PE O-20:1_18:1

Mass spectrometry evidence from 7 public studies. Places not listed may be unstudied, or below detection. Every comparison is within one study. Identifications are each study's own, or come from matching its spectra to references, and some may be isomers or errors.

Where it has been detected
- whole body (Haemonchus contortus): 1 study
- feces (Homo sapiens): 1 study
- MIA PaCa-2 cells (Homo sapiens): 1 study
- adrenal gland (Mus musculus): 1 study
- ear skin (Mus musculus): 1 study
- skeletal muscle (Mus musculus): 1 study
- small intestine (Mus musculus): 1 study
- adipose tissue (Mus musculus): 1 study
- bone marrow-derived macrophages (Mus musculus): 1 study

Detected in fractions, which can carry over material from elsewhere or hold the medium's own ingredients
- skeletal muscle, mitochondria (Mus musculus): 1 study